# Homo sapiens Growth/differentiation factor 3 (GDF3)

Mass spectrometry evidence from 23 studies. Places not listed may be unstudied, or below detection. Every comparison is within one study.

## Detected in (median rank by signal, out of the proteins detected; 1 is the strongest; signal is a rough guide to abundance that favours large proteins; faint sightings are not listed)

  NT2-D1 cells | #400 of 4800 (1 study)
  2102Ep cells | #480 of 3200 (1 study)
  trophectoderm-like cells | #1000 of 8600 (1 study)
  naive pluripotent stem cells | #1300 of 4300 (1 study)
  NT2 cells | #2800 of 6100 (2 studies, 950 to 4600)
  embryonic stem cells | #3100 of 7100 (4 studies, 1300 to 5100)
  induced pluripotent stem cells | #4100 of 7800 (4 studies, 1300 to 5200)
  pluripotent stem cells | #3700 of 5600 (1 study)
  HUVEC | #5000 of 8500 (1 study)
  kidney endothelial cells | #5000 of 8500 (1 study)
  iPSC-derived cardiomyocytes | #6100 of 11000 (1 study)
  SW620 cells | #5400 of 7900 (1 study)
  liver endothelial cells | #5700 of 8400 (1 study)
  embryoid bodies | #6000 of 8900 (1 study)
  foreskin fibroblasts | #6100 of 8800 (1 study)

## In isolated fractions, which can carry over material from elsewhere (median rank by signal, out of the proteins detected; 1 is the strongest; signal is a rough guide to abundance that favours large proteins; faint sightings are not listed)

  naive pluripotent stem cells, chromatin | #280 of 5600 (1 study)
  NCCIT cells, membranes | #400 of 3400 (1 study)

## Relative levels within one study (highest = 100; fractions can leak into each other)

  2102Ep cells 100, embryonic stem cells 3

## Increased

  day 4 of differentiation vs day 0 iPSCs — human Ff-I01 iPSCs differentiated into hepatocyte-like cells in 2D culture — 9.6-fold (n=2)
  day 7 of differentiation vs day 0 iPSCs — human Ff-I01 iPSCs differentiated into hepatocyte-like cells in 2D culture — 2.9-fold (n=3)
  day 9 of differentiation vs day 0 iPSCs — human Ff-I01 iPSCs differentiated into hepatocyte-like cells in 2D culture — 3.1-fold (n=3)
  day 11 of differentiation vs day 0 iPSCs — human Ff-I01 iPSCs differentiated into hepatocyte-like cells in 2D culture — 2.6-fold (n=3)
  day 13 of differentiation vs day 0 iPSCs — human Ff-I01 iPSCs differentiated into hepatocyte-like cells in 2D culture — 1.9-fold (n=3)
  DNMT3L knockout vs wild type — chromatin-enriched fraction of human H9 naive pluripotent stem cells — 1.7-fold (n=3)

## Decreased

  14 days of differentiation (PBS) vs undifferentiated — human neural stem cells differentiated in culture for 14 days vs human neural stem cells in culture — 7.3-fold (n=3)
  embryoid body differentiation vs undifferentiated stem cells — embryoid bodies differentiated from human H9 embryonic stem cells vs human H9 embryonic stem cells — 1.5-fold (n=3)
  embryoid body differentiation vs undifferentiated stem cells — embryoid bodies differentiated from human HS980 embryonic stem cells vs human HS980 embryonic stem cells — 1.6-fold (n=3)
  induced hepatocytes vs iPSCs, both control — induced hepatocytes differentiated from human iPSCs in culture vs human induced pluripotent stem cells — quantified only in iPSC control (n=5)
  day 7 of neuronal induction vs undifferentiated iPSCs — human iPSC-derived cells carrying doxycycline-inducible NGN2, cultured feeder-free — quantified only in iPSC (n=3)
  day 14 of neuronal induction vs undifferentiated iPSCs — human iPSC-derived cells carrying doxycycline-inducible NGN2, cultured feeder-free — quantified only in iPSC (n=3)
  day 3 of neuronal differentiation vs undifferentiated iPSCs — human KOLF2.1J iPSCs differentiated into neurons in culture — quantified only in day 0 (n=5)
  2% DMSO vs N2B27 medium without DMSO — human naive pluripotent stem cells differentiated in 2D culture toward trophectoderm — 15-fold
  1 mM glyoxal (48 h) vs untreated — primary human umbilical vein endothelial cells (HUVEC) — 3.8-fold (n=4)

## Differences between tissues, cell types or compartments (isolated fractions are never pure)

  embryonal carcinoma cells vs foreskin fibroblasts — Homo sapiens — quantified only in EC cells (n=3)